Title: TG 14:0_18:1_18:1

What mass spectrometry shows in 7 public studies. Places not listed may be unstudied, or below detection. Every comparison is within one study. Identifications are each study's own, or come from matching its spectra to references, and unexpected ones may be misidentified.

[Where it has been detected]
• blood plasma (Homo sapiens): 2 studies
• CD4+ T cells (Homo sapiens): 1 study
• breast milk (Homo sapiens): 1 study
• blood serum (Homo sapiens): 1 study
• jejunum lumen (Homo sapiens): 1 study
• liver (Mus musculus): 1 study

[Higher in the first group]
• PFOA vs vehicle [liver of female humanized PPARa mice]: 2.3x (n=6)
• PFOA vs vehicle [liver of male humanized PPARa mice]: 5.9x (n=5)